== Lipid species in human esophageal cancer cell lines ==

Esophageal cancer cell lines from the Cancer Cell Line Encyclopedia, covering both squamous and adenocarcinoma origins, were grown in DMEM/F12, F12 or RPMI with fetal bovine serum. After a cold saline wash, lipids were extracted with isopropanol and measured by targeted reversed-phase LC-MS in positive ion mode on a triple quadrupole.

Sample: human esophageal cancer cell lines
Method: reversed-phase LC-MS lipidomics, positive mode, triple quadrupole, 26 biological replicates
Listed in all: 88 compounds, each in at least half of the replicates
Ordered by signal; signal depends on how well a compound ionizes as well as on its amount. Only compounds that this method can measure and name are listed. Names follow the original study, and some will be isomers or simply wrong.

PC 34:1
PC 32:1
PC 36:2
PC 34:2
SM 40:1;O2
SM 34:1;O2
PC 36:1
PC 32:0
SM with a 22:1 acyl chain
PC 36:3
SM with a 24:1 acyl chain
PC 36:4
SM 34:2;O2
PC 32:2
PC 38:4
PC 38:2	found in 25 of 26
PC 38:5
CE 18:1
PC 38:6
TG 52:2
SM with a 14:0 acyl chain
LPC 16:0
CE 20:4
LPC 18:0
TG 50:1
LPC 20:3	found in 23 of 26
TG 50:2
TG 52:3
TG 54:3
PC 34:3	found in 25 of 26
CE 18:2
SM with a 24:0 acyl chain	found in 18 of 26
CE 22:6
LPC 20:4	found in 25 of 26
TG 52:1	found in 24 of 26
TG 54:2
LPE 18:0
LPC 18:1
CE 16:1
PC 34:4	found in 24 of 26
TG 48:1	found in 25 of 26
DG 34:1
TG 56:8	found in 23 of 26
SM with a 18:1 acyl chain
TG 54:4	found in 25 of 26
TG 48:2
SM with a 18:0 acyl chain	found in 24 of 26
TG 54:6
TG 56:3
CE 16:0
TG 50:3	found in 25 of 26
DG 36:1
CE 20:5
DG 34:2
PC 40:6	found in 21 of 26
TG 52:4	found in 22 of 26
CE 20:3
TG 48:0	found in 23 of 26
LPE 22:6
TG 56:6	found in 20 of 26
TG 46:1	found in 22 of 26
TG 54:5	found in 24 of 26
TG 54:7	found in 20 of 26
DG 36:2	found in 24 of 26
TG 56:2	found in 24 of 26
TG 46:0	found in 19 of 26
CE 18:0	found in 24 of 26
TG 56:4	found in 22 of 26
LPE 18:1	found in 25 of 26
CE 18:3
LPC 22:6
TG 54:1	found in 18 of 26
TG 56:7	found in 17 of 26
TG 50:0	found in 20 of 26
TG 46:2	found in 18 of 26
TG 52:5	found in 16 of 26
TG 58:7	found in 21 of 26
SM with a 18:2 acyl chain	found in 16 of 26
TG 56:5	found in 16 of 26
LPE 16:0	found in 23 of 26
LPE 20:4	found in 19 of 26
TG 58:6	found in 21 of 26
LPC 16:1	found in 22 of 26
CE 14:0
TG 48:3	found in 19 of 26
TG 58:8	found in 15 of 26
LPC 14:0	found in 18 of 26
LPC 18:2	found in 16 of 26

PC 34:1, PC 32:1 and PC 36:2 lead, followed by sphingomyelins SM 40:1 and SM 34:1. Triacylglycerols are lower in this list than the major membrane lipids, while cholesteryl esters such as CE 18:1 rank relatively high. Culture media differ between lines, which can influence lipid composition.